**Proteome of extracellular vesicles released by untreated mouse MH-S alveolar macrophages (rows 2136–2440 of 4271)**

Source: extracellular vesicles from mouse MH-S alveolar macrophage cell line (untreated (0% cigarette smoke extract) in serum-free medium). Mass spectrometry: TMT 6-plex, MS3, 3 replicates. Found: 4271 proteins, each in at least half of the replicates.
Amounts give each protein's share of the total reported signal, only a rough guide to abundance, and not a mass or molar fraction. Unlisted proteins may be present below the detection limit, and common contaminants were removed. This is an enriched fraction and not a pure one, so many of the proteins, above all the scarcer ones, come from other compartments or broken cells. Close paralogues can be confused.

P2rx4 (P2X purinoceptor) [D3Z5U5]: 80 ppm; Carhsp1 (Calcium regulated heat stable protein 1) [Q5M9P7]: 80 ppm; Dock1 (Dedicator of cytokinesis protein 1) [Q8BUR4]: 80 ppm, known location: cytoplasm and membrane; Actr10 (Actin-related protein 10) [Q9QZB7]: 79 ppm, known location: cytoplasm and cytoskeleton; Rpp30 (Ribonuclease P protein subunit p30) [O88796]: 79 ppm, known location: nucleus and nucleolus; Nipbl (Nipped-B-like protein) [Q6KCD5]: 79 ppm, known location: nucleus and chromosome; Ptpn7 (Uncharacterized protein) [B7ZNE1]: 79 ppm; Pnn (Pinin) [Q3TUQ5]: 79 ppm; Arfgef3 (Brefeldin A-inhibited guanine nucleotide-exchange protein 3) [Q3UGY8]: 79 ppm, known location: cytoplasmic vesicle and secretory vesicle; Stx5a (Syntaxin 5A) [I1E4X1]: 79 ppm; Mpi (Mannose-6-phosphate isomerase) [Q3V100]: 79 ppm; Trappc13 (Trafficking protein particle complex subunit 13) [Q3TIR1]: 79 ppm; Emc1 (C230096C10Rik protein) [A1L2Z3]: 79 ppm; Scyl2 (SCY1-like protein 2) [Q8CFE4]: 79 ppm, known location: cytoplasmic vesicle and clathrin-coated vesicle; Coa7 (Cytochrome c oxidase assembly factor 7) [Q921H9]: 79 ppm, known location: mitochondrion; Hexim1 (Protein HEXIM1) [Q8R409]: 79 ppm, known location: nucleus and cytoplasm; Szrd1 (SUZ domain-containing protein 1) [A2AA85]: 79 ppm; Hdgfl2 (Hepatoma-derived growth factor-related protein 2) [Q3UMU9]: 79 ppm, known location: cytoplasm and nucleus; Mink1 (Misshapen-like kinase 1) [G3X9G2]: 79 ppm; Acads (Short-chain specific acyl-CoA dehydrogenase, mitochondrial) [Q07417]: 79 ppm, known location: mitochondrion; Kif2c (Kinesin-like protein) [Q3UD72]: 79 ppm; Pold2 (DNA polymerase delta subunit 2) [O35654]: 79 ppm, known location: nucleus; Hdac2 (Histone deacetylase) [A0A0R4J008]: 79 ppm; Bccip (BRCA2 and CDKN1A-interacting protein) [Q9CWI3]: 78 ppm, known location: nucleus and cytoplasm; Kif16b (Kinesin-like protein KIF16B) [B1AVY7]: 78 ppm, known location: cytoplasm and cytoskeleton.
Dido1 (Death-inducer obliterator 1) [Q8C9B9]: 78 ppm, known location: cytoplasm and nucleus; Psmb5 (Proteasome subunit beta type-5) [O55234]: 78 ppm, known location: cytoplasm and nucleus; Rrp12 (RRP12-like protein) [Q6P5B0]: 78 ppm, known location: nucleus and nucleolus; Triobp (TRIO and F-actin-binding protein) [A0A2U3TZ82]: 78 ppm; Akap2 (Uncharacterized protein) [Q8C9L6]: 78 ppm; Gipc1 (PDZ domain-containing protein GIPC1) [Q9Z0G0]: 78 ppm, known location: cytoplasm and membrane; Slc12a4 (Uncharacterized protein) [Q3UDQ8]: 78 ppm; Phb2 (Prohibitin-2) [O35129]: 78 ppm, known location: mitochondrion and cytoplasm; Coasy (Bifunctional coenzyme A synthase) [Q9DBL7]: 78 ppm, known location: cytoplasm and mitochondrion; Dctn5 (Dynactin subunit 5) [Q9QZB9]: 78 ppm, known location: cytoplasm and cytoskeleton; Fxr2 (Uncharacterized protein) [Q3TA75]: 78 ppm; Sirt2 (NAD-dependent protein deacetylase) [Q3UJK6]: 78 ppm; Psmg1 (Proteasome assembly chaperone 1) [Q9JK23]: 78 ppm, known location: cytoplasm and endoplasmic reticulum; Nqo2 (Uncharacterized protein) [Q9CVF5]: 78 ppm; Phf11 (PHD finger protein 11) [A6H5X4]: 78 ppm, known location: nucleus; Nemf (Ribosome quality control complex subunit NEMF) [Q8CCP0]: 77 ppm, known location: cytoplasm and cytosol; Srp14 (Signal recognition particle 14 kDa protein) [P16254]: 77 ppm, known location: cytoplasm; Nfyb (Nuclear transcription factor Y subunit beta) [D3Z723]: 77 ppm; Btk (Tyrosine-protein kinase BTK) [P35991]: 77 ppm, known location: cytoplasm and cell membrane; Sp1 (Transcription factor Sp1) [O89090]: 77 ppm, known location: nucleus and cytoplasm; Rabep2 (Rab GTPase-binding effector protein 2) [Q91WG2]: 77 ppm, known location: cytoplasm and early endosome; Iws1 (Protein IWS1 homolog) [Q8C1D8]: 77 ppm, known location: nucleus; Csf1r (Macrophage colony-stimulating factor 1 receptor) [P09581]: 77 ppm, known location: cell membrane; Dnmt3a (DNA (cytosine-5)-methyltransferase 3A) [O88508]: 77 ppm, known location: nucleus and chromosome; Slc7a6 (Y+L amino acid transporter 2) [Q8BGK6]: 77 ppm, known location: cell membrane.
Ercc6l (DNA excision repair protein ERCC-6-like) [Q8BHK9]: 77 ppm, known location: chromosome and centromere; Ifi35 (Interferon-induced 35 kDa protein homolog) [Q9D8C4]: 77 ppm, known location: cytoplasm and nucleus; Mapkapk2 (MAP kinase-activated protein kinase 2) [P49138]: 77 ppm, known location: cytoplasm and nucleus; Agap3 (Arf-GAP with GTPase, ANK repeat and PH domain-containing protein 3) [Q8VHH5]: 77 ppm, known location: cytoplasm; Snrpa1 (U2 small nuclear ribonucleoprotein A') [P57784]: 76 ppm, known location: nucleus; Pin1 (Peptidyl-prolyl cis-trans isomerase) [Q3UTI7]: 76 ppm; Lancl1 (Glutathione S-transferase LANCL1) [O89112]: 76 ppm, known location: cytoplasm and cell membrane; Uba5 (Ubiquitin-like modifier-activating enzyme 5) [Q8VE47]: 76 ppm, known location: cytoplasm and nucleus; Ptp4a2 (Protein tyrosine phosphatase type IVA 2) [O70274]: 76 ppm, known location: cell membrane and early endosome; Zfr (Zinc finger RNA binding protein) [B2RUG7]: 76 ppm; Cwf19l1 (CWF19-like protein 1) [Q8CI33]: 76 ppm; Nop56 (Nucleolar protein 56) [Q9D6Z1]: 76 ppm, known location: nucleus and nucleolus; Cyria (CYFIP-related Rac1 interactor A) [Q8BHZ0]: 76 ppm, known location: membrane; Wbp2 (WW domain-binding protein 2) [P97765]: 76 ppm, known location: cytoplasm and nucleus; Arl1 (ADP-ribosylation factor-like protein 1) [P61211]: 76 ppm, known location: Golgi and membrane; 9030624J02Rik (VPS35 endosomal protein sorting factor-like) [I1E4X5]: 76 ppm; Pstpip1 (Proline-serine-threonine phosphatase-interacting protein 1) [A0A0R4J0P5]: 76 ppm; Arfgap3 (ADP-ribosylation factor GTPase-activating protein 3) [A0A0R4J0T8]: 76 ppm; Serf2 (Small EDRK-rich factor 2) [P84102]: 75 ppm; Prkar2b (cAMP-dependent protein kinase type II-beta regulatory subunit) [P31324]: 75 ppm, known location: cytoplasm and cell membrane; Pik3cb (Phosphatidylinositol 4,5-bisphosphate 3-kinase catalytic subunit beta isoform) [Q8BTI9]: 75 ppm, known location: cytoplasm and nucleus; Snx8 (Sorting nexin-8) [Q3U0I9]: 75 ppm; Zc3h11a (Uncharacterized protein) [Q3TIV2]: 75 ppm; Hbs1l (Uncharacterized protein) [Q3UJ02]: 75 ppm; Rgs10 (Regulator of G-protein signalling 10) [Q32MD7]: 75 ppm.
Mark2 (Non-specific serine/threonine protein kinase) [E9PYX3]: 75 ppm; Dtymk (Thymidylate kinase) [P97930]: 75 ppm; Nusap1 (Nucleolar and spindle-associated protein 1) [Q9ERH4]: 75 ppm, known location: cytoplasm and nucleus; Scamp1 (Secretory carrier-associated membrane protein) [Q3TSA8]: 75 ppm; Tnfrsf23 (Tumor necrosis factor receptor superfamily member 23) [Q9ER63]: 75 ppm, known location: cell membrane; BC031181 (UPF0729 protein C18orf32 homolog) [Q91WE4]: 75 ppm, known location: endoplasmic reticulum and lipid droplet; Pip5k1c (Phosphatidylinositol 4-phosphate 5-kinase type-1 gamma) [O70161]: 75 ppm, known location: cell membrane and endomembrane system; Syne1 (Nesprin-1) [A0A1L1STC6]: 75 ppm; Pigt (Uncharacterized protein) [Q3U5R2]: 74 ppm; Nup98 (Nuclear pore complex protein Nup98-Nup96) [A0A140T8J8]: 74 ppm; Aqr (RNA helicase aquarius) [A2AQA7]: 74 ppm; Plcb3 (1-phosphatidylinositol 4,5-bisphosphate phosphodiesterase) [Q8CI86]: 74 ppm; Gtf2f2 (General transcription factor IIF subunit 2) [Q8R0A0]: 74 ppm, known location: nucleus; Ftsj3 (pre-rRNA 2'-O-ribose RNA methyltransferase FTSJ3) [Q9DBE9]: 74 ppm, known location: nucleus and nucleolus; Brix1 (Ribosome biogenesis protein BRX1 homolog) [Q9DCA5]: 74 ppm, known location: nucleus and nucleolus; Snrpc (U1 small nuclear ribonucleoprotein C) [Q569X3]: 74 ppm; Ilkap (Integrin-linked kinase-associated serine/threonine phosphatase 2C) [Q8R0F6]: 74 ppm, known location: cytoplasm; Kifap3 (Kinesin-associated protein 3) [P70188]: 74 ppm; Nck1 (SH2/SH3 adapter protein Nck1) [Q99M51]: 74 ppm, known location: cytoplasm and endoplasmic reticulum; Txndc12 (Thioredoxin domain-containing protein 12) [Q9CQU0]: 74 ppm, known location: endoplasmic reticulum; Fam91a1 (Protein FAM91A1) [Q3UVG3]: 74 ppm, known location: Golgi and cytoplasmic vesicle; Nubp2 (Cytosolic Fe-S cluster assembly factor NUBP2) [Q9R061]: 74 ppm, known location: nucleus and cytoplasm; Tapbp (Tapasin) [Q5XW49]: 74 ppm; Rraga (Ras-related GTP-binding protein A) [Q80X95]: 74 ppm, known location: cytoplasm and nucleus; Gabpa (GA-binding protein alpha chain) [Q00422]: 73 ppm, known location: nucleus.
Smyd5 (Protein-lysine N-trimethyltransferase SMYD5) [Q3TYX3]: 73 ppm, known location: cytoplasm; Tnrc6b (Trinucleotide repeat-containing gene 6B protein) [Q8BKI2]: 73 ppm, known location: cytoplasm and p-body; Ipo4 (Importin-4) [Q8VI75]: 73 ppm, known location: cytoplasm and nucleus; Sap30 (Histone deacetylase complex subunit SAP30) [O88574]: 73 ppm, known location: nucleus; Prpf38b (Pre-mRNA-splicing factor 38B) [Q80SY5]: 73 ppm, known location: nucleus; Arhgef10l (Rho guanine nucleotide exchange factor 10-like protein) [A2AWP8]: 73 ppm, known location: cytoplasm; 1810009A15Rik (Uncharacterized protein C11orf98 homolog) [Q9D937]: 73 ppm; Morf4l1 (Uncharacterized protein) [Q3UBK1]: 73 ppm; Arhgap30 (Rho GTPase-activating protein 30) [Q640N3]: 73 ppm, known location: cytoplasmic vesicle; Csnk1a1 (Uncharacterized protein) [Q3U772]: 73 ppm; Usp47 (Ubiquitin carboxyl-terminal hydrolase 47) [A0A1L1SV73]: 73 ppm; Zwint (Outer kinetochore KNL1 complex subunit ZWINT) [Q9CQU5]: 73 ppm, known location: nucleus and chromosome; Glipr2 (Golgi-associated plant pathogenesis-related protein 1) [Q9CYL5]: 73 ppm, known location: Golgi; Exosc6 (Exosome complex component MTR3) [Q8BTW3]: 73 ppm, known location: cytoplasm and nucleus; Hpse (Heparanase) [Q6YGZ1]: 72 ppm, known location: lysosome and secreted; Map3k7 (Mitogen-activated protein kinase kinase kinase 7) [A2AP92]: 72 ppm; Git1 (ARF GTPase-activating protein GIT1) [Q68FF6]: 72 ppm, known location: cytoplasm and presynapse; Pef1 (Peflin) [Q8BFY6]: 72 ppm, known location: cytoplasm and endoplasmic reticulum; Otud6b (Deubiquitinase OTUD6B) [Q8K2H2]: 72 ppm; Cnpy3 (Protein canopy homolog 3) [Q9DAU1]: 72 ppm, known location: endoplasmic reticulum; Cd63 (Tetraspanin) [Q8BT06]: 72 ppm; Nelfe (Negative elongation factor E) [P19426]: 72 ppm, known location: nucleus and chromosome; Mcts1 (Malignant T-cell-amplified sequence 1) [Q9DB27]: 72 ppm, known location: cytoplasm; Vamp8 (Vesicle-associated membrane protein 8) [A0A0R4J0R1]: 72 ppm; Man2c1 (Alpha-mannosidase 2C1) [E9PZ88]: 72 ppm.
Ctcf (Uncharacterized protein) [Q3UYZ8]: 72 ppm; Dnajc3 (Uncharacterized protein) [Q3UKA1]: 71 ppm; Klc4 (Kinesin light chain 4) [Q9DBS5]: 71 ppm, known location: cytoplasm and cytoskeleton; Zmat2 (Zinc finger matrin-type protein 2) [Q9CPW7]: 71 ppm, known location: nucleus; Gtf2e2 (General transcription factor IIE subunit 2) [Q9D902]: 71 ppm, known location: nucleus; Rbm14 (RNA-binding protein 14) [Q8C2Q3]: 71 ppm, known location: nucleus and nucleolus; Wipf1 (WAS/WASL-interacting protein family member 1) [Q8K1I7]: 71 ppm, known location: cytoplasmic vesicle and cytoplasm; Rab22a (Ras-related protein Rab-22A) [P35285]: 71 ppm, known location: endosome membrane and cell membrane; Nop14 (Nucleolar protein 14) [Q8R3N1]: 71 ppm, known location: nucleus and nucleolus; Heatr3 (Uncharacterized protein) [Q3USC0]: 71 ppm; Ssna1 (Microtubule nucleation factor SSNA1) [Q9JJ94]: 71 ppm, known location: nucleus and cytoplasm; Parvb (Beta-parvin) [Q9ES46]: 71 ppm, known location: cell junction and focal adhesion; Vps28 (Vacuolar protein sorting-associated protein 28 homolog) [A0A2R8VKS6]: 71 ppm; Ttc7b (Tetratricopeptide repeat protein 7B) [A0A1Y7VL44]: 71 ppm; Dhcr7 (7-dehydrocholesterol reductase) [A0A140LIT2]: 70 ppm; Sypl (MARVEL domain-containing protein) [Q3TVX7]: 70 ppm; Atrn (Attractin) [B9EIU3]: 70 ppm; Vdac3 (Uncharacterized protein) [Q3TTN3]: 70 ppm; Wipi2 (WD repeat domain phosphoinositide-interacting protein 2) [D3YWK1]: 70 ppm; Atp7a (Atp7a protein) [B9EJ97]: 70 ppm; Ddhd2 (Triacylglycerol hydrolase DDHD2) [Q80Y98]: 70 ppm, known location: cytoplasm and cytosol; Fadd (FAS-associated death domain protein) [Q8CD57]: 70 ppm; Cyc1 (Cytochrome c1, heme protein, mitochondrial) [Q9D0M3]: 70 ppm, known location: mitochondrion; Add3 (Uncharacterized protein) [Q3UNK1]: 70 ppm; Atp5pf (ATP synthase peripheral stalk subunit F6, mitochondrial) [P97450]: 70 ppm, known location: mitochondrion.
Slc6a9 (Sodium- and chloride-dependent glycine transporter 1) [E9Q517]: 70 ppm; Mthfd2 (Bifunctional methylenetetrahydrofolate dehydrogenase/cyclohydrolase, mitochondrial) [P18155]: 70 ppm, known location: mitochondrion; Map2k4 (Uncharacterized protein) [Q543X6]: 70 ppm; Inpp1 (Inositol polyphosphate 1-phosphatase) [P49442]: 70 ppm; Neu1 (Neuraminidase 1, isoform CRA_a) [Q3UL64]: 69 ppm; Cul5 (Cullin-5) [Q9D5V5]: 69 ppm, known location: nucleus; Tbce (Tubulin-specific chaperone E) [Q8CIV8]: 69 ppm, known location: cytoplasm and cytoskeleton; Txnip (Thioredoxin-interacting protein) [Q8BG60]: 69 ppm, known location: cytoplasm; Naa35 (N-alpha-acetyltransferase 35, NatC auxiliary subunit) [Q6PHQ8]: 69 ppm, known location: cytoplasm; Gpcpd1 (Glycerophosphocholine phosphodiesterase GPCPD1) [Q8C0L9]: 69 ppm, known location: cytoplasm and cytosol; Pelp1 (Proline, glutamic acid and leucine rich protein 1) [A0A158SIT8]: 69 ppm; Golga7 (Golgin subfamily A member 7) [Q91W53]: 69 ppm, known location: Golgi; Osbpl11 (Oxysterol-binding protein-related protein 11) [Q8CI95]: 69 ppm, known location: late endosome membrane and Golgi; Sin3a (Paired amphipathic helix protein Sin3a) [Q60520]: 69 ppm, known location: nucleus and nucleolus; Snx17 (Sorting nexin-17) [Q8BVL3]: 69 ppm, known location: cytoplasm and early endosome; Eps15l1 (Epidermal growth factor receptor substrate 15-like 1) [Q60902]: 69 ppm, known location: cell membrane and nucleus; Dlst (Dihydrolipoyllysine-residue succinyltransferase component of 2-oxoglutarate dehydrogenase complex, mitochondrial) [Q9D2G2]: 69 ppm, known location: mitochondrion and nucleus; Pus7 (Pseudouridylate synthase 7 homolog) [Q91VU7]: 69 ppm, known location: nucleus; Esyt2 (Extended synaptotagmin-2) [Q3TZZ7]: 69 ppm, known location: cell membrane and endoplasmic reticulum; Tkfc (Triokinase/FMN cyclase) [Q8VC30]: 69 ppm; Cd300a (CMRF35-like molecule 8) [Q6SJQ0]: 69 ppm, known location: cell membrane; Vamp3 (Vesicle-associated membrane protein 3) [P63024]: 68 ppm, known location: early endosome membrane and recycling endosome membrane; Ccnt1 (Cyclin-T1) [Q9QWV9]: 68 ppm, known location: nucleus; Htt (Huntingtin) [G3X9H5]: 68 ppm; Ripk1 (Receptor-interacting serine/threonine-protein kinase 1) [Q60855]: 68 ppm, known location: cytoplasm and cell membrane.
Setd3 (Actin-histidine N-methyltransferase) [Q91WC0]: 68 ppm, known location: cytoplasm and nucleus; Clcn7 (Chloride channel protein) [Q6RUT9]: 68 ppm; Rabl3 (Rab-like protein 3) [Q9D4V7]: 68 ppm; Srsf2 (Uncharacterized protein) [Q8C671]: 68 ppm; Ube2s (Ubiquitin-conjugating enzyme E2 S) [Q921J4]: 68 ppm; Preb (Prolactin regulatory element binding, isoform CRA_b) [D3Z3S1]: 68 ppm; Wdr70 (WD repeat-containing protein 70) [Q3TWF6]: 68 ppm; Dtl (Denticleless protein homolog) [Q3TLR7]: 68 ppm, known location: nucleus and cytoplasm; Colec12 (Collectin-12) [Q8K4Q8]: 67 ppm, known location: membrane; Cmtr1 (Cap-specific mRNA (nucleoside-2'-O-)-methyltransferase 1) [Q9DBC3]: 67 ppm, known location: nucleus; Hspa1l (Heat shock protein Hsc70t) [Q91ZU4]: 67 ppm; Pmpcb (Mitochondrial-processing peptidase subunit beta) [Q9CXT8]: 67 ppm, known location: mitochondrion; Cdk2 (Cyclin-dependent kinase 2, isoform CRA_b) [Q3U6X7]: 67 ppm; Vti1b (Vesicle transport through interaction with t-SNAREs 1B homolog) [Q91XH6]: 67 ppm; Smarca4 (SWI/SNF-related matrix-associated actin-dependent regulator of chromatin subfamily A member 4) [Q3TKT4]: 67 ppm, known location: nucleus; Colgalt1 (Procollagen galactosyltransferase 1) [Q8K297]: 67 ppm, known location: endoplasmic reticulum; Tbl1x (F-box-like/WD repeat-containing protein TBL1X) [Q9QXE7]: 67 ppm, known location: nucleus; Rnaseh2a (Ribonuclease H2 subunit A) [Q9CWY8]: 67 ppm, known location: nucleus; Bcat2 (Branched-chain-amino-acid aminotransferase) [A0A1B0GX27]: 67 ppm; Ncoa5 (Nuclear receptor coactivator 5) [Q91W39]: 67 ppm, known location: nucleus; Rhbdf2 (Inactive rhomboid protein 2) [Q80WQ6]: 67 ppm, known location: endoplasmic reticulum; Cnot10 (CCR4-NOT transcription complex subunit 10) [Q8BH15]: 67 ppm, known location: cytoplasm and nucleus; Gch1 (GTP cyclohydrolase 1) [Q3U7P6]: 67 ppm; Stx2 (Uncharacterized protein) [Q3TN38]: 67 ppm; Vezf1 (Vascular endothelial zinc finger 1) [Q5SXC4]: 67 ppm.
Trmt5 (tRNA (guanine(37)-N(1))-methyltransferase) [Q9D0C4]: 66 ppm, known location: mitochondrion and nucleus; Exosc2 (Exosome complex component RRP4) [Q8VBV3]: 66 ppm, known location: cytoplasm and nucleus; Pon3 (Serum paraoxonase/lactonase 3) [Q62087]: 66 ppm, known location: secreted and extracellular space; Rnf40 (E3 ubiquitin-protein ligase BRE1B) [Q3U319]: 66 ppm, known location: nucleus; A430005L14Rik (UPF0688 protein C1orf174 homolog) [Q80WR5]: 66 ppm, known location: nucleus; Arl2 (ADP-ribosylation factor-like protein 2) [Q9D0J4]: 66 ppm, known location: mitochondrion and cytoplasm; Uqcrb (Cytochrome b-c1 complex subunit 7) [Q9CQB4]: 66 ppm; Antxr2 (Anthrax toxin receptor) [Q3TCL6]: 66 ppm; Mndal (MndaL) [A0A1Z3MHX2]: 66 ppm; Ralgapb (Ral GTPase-activating protein subunit beta) [E9Q0J2]: 66 ppm; Zranb2 (Zinc finger Ran-binding domain-containing protein 2) [D3Z4U0]: 66 ppm; Kdm3b (Lysine-specific demethylase 3B) [Q6ZPY7]: 66 ppm, known location: nucleus; Ppp2r5a (Serine/threonine-protein phosphatase 2A 56 kDa regulatory subunit alpha isoform) [Q6PD03]: 66 ppm, known location: cytoplasm and nucleus; Ppp3r1 (Calcineurin subunit B type 1) [Q63810]: 65 ppm, known location: cytoplasm and cytosol; Abca1 (Phospholipid-transporting ATPase ABCA1) [P41233]: 65 ppm, known location: cell membrane and endosome; Spdl1 (Protein Spindly) [Q923A2]: 65 ppm, known location: cytoplasm and cytoskeleton; Naa20 (N-alpha-acetyltransferase 20) [P61600]: 65 ppm, known location: cytoplasm and nucleus; Pcx (Pyruvate carboxylase) [G5E8R3]: 65 ppm; Atp5pd (ATP synthase peripheral stalk subunit d, mitochondrial) [Q9DCX2]: 65 ppm, known location: mitochondrion; Cdc73 (Parafibromin) [Q8JZM7]: 65 ppm, known location: nucleus; Cfap36 (Cilia- and flagella-associated protein 36) [Q8C6E0]: 65 ppm, known location: nucleus and cytoplasm; Stk38 (Serine/threonine-protein kinase 38) [Q91VJ4]: 65 ppm, known location: nucleus and cytoplasm; Creld1 (Cysteine-rich with EGF-like domains 1) [A8C1T7]: 65 ppm; Wdr37 (WD repeat-containing protein 37) [Q8CBE3]: 65 ppm, known location: cytoplasm and nucleus; Rab9a (Ras-related protein Rab-9A) [Q9R0M6]: 65 ppm, known location: cell membrane and endoplasmic reticulum.
Vav3 (Guanine nucleotide exchange factor VAV3) [Q9R0C8]: 65 ppm; Nt5c (5'(3')-deoxyribonucleotidase, cytosolic type) [Q9JM14]: 65 ppm, known location: cytoplasm; Gm20425 (Predicted gene 20425) [E9Q035]: 65 ppm; Ccnb1 (Ccnb1 protein) [Q68EM3]: 64 ppm; Vps33b (Vacuolar protein sorting-associated protein 33B) [P59016]: 64 ppm, known location: late endosome membrane and lysosome; Cd68 (Macrosialin) [P31996]: 64 ppm, known location: endosome membrane and lysosome; Man2b2 (Epididymis-specific alpha-mannosidase) [O54782]: 64 ppm, known location: secreted; Impdh1 (Inosine-5'-monophosphate dehydrogenase) [E0CYE2]: 64 ppm; Crlf3 (Cytokine receptor-like factor 3) [Q9Z2L7]: 64 ppm, known location: cytoplasm; Nudt9 (ADP-ribose pyrophosphatase, mitochondrial) [Q8BVU5]: 64 ppm, known location: mitochondrion; Ireb2 (Iron-responsive element-binding protein 2) [Q811J3]: 64 ppm, known location: cytoplasm; Kpna1 (Importin subunit alpha-5) [Q60960]: 64 ppm, known location: cytoplasm and nucleus; Tulp3 (Tubby-related protein 3) [O88413]: 64 ppm, known location: nucleus and cell membrane; Uqcrh (Cytochrome b-c1 complex subunit 6, mitochondrial) [P99028]: 64 ppm, known location: mitochondrion; Srsf10 (Uncharacterized protein) [Q3UDH7]: 64 ppm; Snrpe (Small nuclear ribonucleoprotein E) [P62305]: 64 ppm, known location: cytoplasm and cytosol; Nceh1 (Neutral cholesterol ester hydrolase 1) [Q8BLF1]: 64 ppm, known location: cell membrane and microsome; Ppp1r14b (Protein phosphatase 1 regulatory subunit 14B) [A0A494B9R1]: 64 ppm; Mocs2 (Molybdopterin synthase sulfur carrier subunit) [F6ZGI7]: 64 ppm; Ric8a (Chaperone Ric-8A) [Q3TIR3]: 64 ppm, known location: cytoplasm and cell cortex; Sec23a (Protein transport protein SEC23) [E9Q1S3]: 64 ppm; Ensa (Alpha-endosulfine) [P60840]: 63 ppm, known location: cytoplasm; Sar1b (Small COPII coat GTPase SAR1B) [Q9CQC9]: 63 ppm, known location: endoplasmic reticulum and Golgi; Vrk1 (Serine/threonine-protein kinase VRK1) [A0A1Y7VMH3]: 63 ppm; Wdr45b (WD repeat domain phosphoinositide-interacting protein 3) [Q9CR39]: 63 ppm, known location: preautophagosomal structure and lysosome.
Exosc7 (Exosome complex exonuclease RRP42) [Q9D0M0]: 63 ppm, known location: nucleus and nucleolus; Gripap1 (GRIP1-associated protein 1) [Q8VD04]: 63 ppm, known location: early endosome membrane and recycling endosome membrane; H2afv (Histone H2A) [B2RVP5]: 63 ppm; Plp2 (Proteolipid protein 2) [Q0VEW4]: 63 ppm; Mix23 (Protein MIX23) [Q8R3Q6]: 63 ppm; Rnf25 (E3 ubiquitin-protein ligase RNF25) [Q9QZR0]: 63 ppm, known location: cytoplasm; Top2b (DNA topoisomerase 2-beta) [Q64511]: 63 ppm, known location: nucleus and nucleolus; Slc26a6 (Solute carrier family 26 member 6) [Q8CIW6]: 63 ppm, known location: cell membrane and apical cell membrane; Osgep (Probable tRNA N6-adenosine threonylcarbamoyltransferase) [Q58EU1]: 63 ppm; H60a (Histocompatibility antigen 60a) [Q3TDZ7]: 63 ppm; Babam2 (BRISC and BRCA1-A complex member 2) [D3Z7P0]: 62 ppm; Srp9 (Signal recognition particle 9 kDa protein) [Q5EAT0]: 62 ppm; AU022252 (Uncharacterized protein C1orf50 homolog) [Q5EBG8]: 62 ppm; Fxr1 (RNA-binding protein FXR1) [Q61584]: 62 ppm, known location: cytoplasm and cytoplasmic ribonucleoprotein granule; Ppp4r2 (Serine/threonine-protein phosphatase 4 regulatory subunit 2) [Q0VGB7]: 62 ppm, known location: cytoplasm and cytoskeleton; Cdc23 (Cell division cycle protein 23 homolog) [Q8BGZ4]: 62 ppm; Slc37a2 (Glucose-6-phosphate exchanger SLC37A2) [Q9WU81]: 62 ppm, known location: endoplasmic reticulum; Mtmr12 (Myotubularin-related protein 12) [Q80TA6]: 62 ppm, known location: cytoplasm and sarcoplasmic reticulum; Ttc27 (Tetratricopeptide repeat protein 27) [Q8CD92]: 62 ppm; Dpm1 (Dolichol-phosphate mannosyltransferase subunit 1) [O70152]: 62 ppm, known location: endoplasmic reticulum; Drap1 (Dr1-associated corepressor) [Q9D6N5]: 62 ppm, known location: nucleus; Fbxo22 (F-box only protein 22) [Q78JE5]: 62 ppm, known location: cytoplasm and myofibril; Arfip1 (Arfaptin-1) [G5E8V9]: 62 ppm, known location: Golgi; Vps52 (Vacuolar protein sorting-associated protein 52 homolog) [Q8C754]: 62 ppm, known location: Golgi and endosome membrane; Tmed2 (Transmembrane emp24 domain-containing protein 2) [F6V6T4]: 62 ppm.
Alkbh3 (Alpha-ketoglutarate-dependent dioxygenase alkB homolog 3) [Q8K1E6]: 62 ppm, known location: nucleus and cytoplasm; Ctc1 (CST complex subunit CTC1) [Q5SUQ9]: 61 ppm, known location: nucleus and chromosome; Rps27l (Small ribosomal subunit protein eS27-like) [Q6ZWY3]: 61 ppm; Wapl (Wings apart-like protein homolog) [Q65Z40]: 61 ppm, known location: nucleus and chromosome; Clpb (ClpB caseinolytic peptidase B homolog (E. coli), isoform CRA_c) [Q3URM1]: 61 ppm; Appl1 (DCC-interacting protein 13-alpha) [Q8K3H0]: 61 ppm, known location: early endosome membrane and nucleus; Rcc1 (Regulator of chromosome condensation) [Q8VE37]: 61 ppm, known location: nucleus and chromosome; Galnt2 (Polypeptide N-acetylgalactosaminyltransferase) [Q3UM52]: 61 ppm; Tlr4 (Toll-like receptor 4) [L0CMZ8]: 61 ppm; Slain2 (SLAIN motif-containing protein 2) [Q8CI08]: 61 ppm, known location: cytoplasm and cytoskeleton; Ppm1f (Protein phosphatase 1F) [Q8CGA0]: 61 ppm; Spats2 (Spermatogenesis-associated serine-rich protein 2) [Q8K1N4]: 61 ppm, known location: cytoplasm; Fam126a (Hyccin) [Q3U2M0]: 61 ppm; Timm8b (Mitochondrial import inner membrane translocase subunit Tim8 B) [P62077]: 61 ppm, known location: mitochondrion; Rptor (4932417H02Rik protein) [A4FUW1]: 61 ppm; Gga2 (ADP-ribosylation factor-binding protein GGA2) [Q6P5E6]: 61 ppm, known location: Golgi and endosome membrane; Rtf1 (RNA polymerase-associated protein RTF1 homolog) [A2AQ19]: 61 ppm, known location: nucleus and nucleoplasm; Ubfd1 (Ubiquitin domain-containing protein UBFD1) [Q78JW9]: 61 ppm; Ssr1 (Translocon-associated protein subunit alpha) [A0A286YDB7]: 61 ppm; Commd7 (Commd7 protein) [Q56A13]: 61 ppm; Hccs (Holocytochrome c-type synthase) [P53702]: 61 ppm, known location: mitochondrion and membrane; Ipo11 (Importin-11) [Q8K2V6]: 60 ppm, known location: cytoplasm and nucleus; Btf3l4 (Transcription factor BTF3) [A2A7Z4]: 60 ppm; Sf3b6 (Splicing factor 3B subunit 6) [P59708]: 60 ppm, known location: nucleus; Pabpn1 (Polyadenylate-binding protein 2) [Q8CCS6]: 60 ppm, known location: cytoplasm and nucleus.
Procr (Procr protein) [Q8K357]: 60 ppm; Dnaja3 (DnaJ (Hsp40) homolog, subfamily A, member 3, isoform CRA_b) [Q3TJA9]: 60 ppm; Ubr2 (Uncharacterized protein) [Q3UHE0]: 60 ppm; Dut (Deoxyuridine 5'-triphosphate nucleotidohydrolase) [Q9CQ43]: 60 ppm, known location: nucleus; Zfpl1 (Zinc finger protein-like 1) [E0CZD9]: 60 ppm.